## Plasmodium falciparum PF3D7_1018300 – Peptidase, putative [C6S3D0]

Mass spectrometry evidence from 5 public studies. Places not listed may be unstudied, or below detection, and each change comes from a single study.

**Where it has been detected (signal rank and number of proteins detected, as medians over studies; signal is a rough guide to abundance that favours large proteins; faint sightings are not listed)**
• cultured cells (Plasmodium falciparum with Homo sapiens); no. 720 of 2500 (1 study)
• cultured cells; no. 1300 of 3800 (2 studies, 1100 to 1400)
• stage V gametocytes; no. 1400 of 2300 (1 study)
• gametocytes; no. 2000 of 4300 (1 study)
• asexual blood stage (Plasmodium falciparum with Homo sapiens); no. 2600 of 5900 (1 study)